## CD2AP CD2 associated protein in Bos taurus

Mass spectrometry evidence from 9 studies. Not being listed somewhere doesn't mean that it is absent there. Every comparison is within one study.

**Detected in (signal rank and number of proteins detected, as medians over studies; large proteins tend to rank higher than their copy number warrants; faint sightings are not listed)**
• MDBK cells (Bos taurus with Caprine alphaherpesvirus 1)	rank 230 of 3100 (1 study)
• MDBK cells	rank 270 of 3100 (1 study)
• kidney	rank 1100 of 5200 (1 study)
• testis	rank 1000 of 4400 (1 study)
• submandibular gland	rank 980 of 3100 (1 study)
• anterior pituitary	rank 1200 of 3800 (1 study)
• rumen epithelium	rank 1300 of 3000 (1 study)
• arcuate nucleus	rank 1600 of 4300 (1 study)
• granulosa cells	rank 1800 of 4100 (1 study)
• myoblasts	rank 2000 of 4800 (1 study)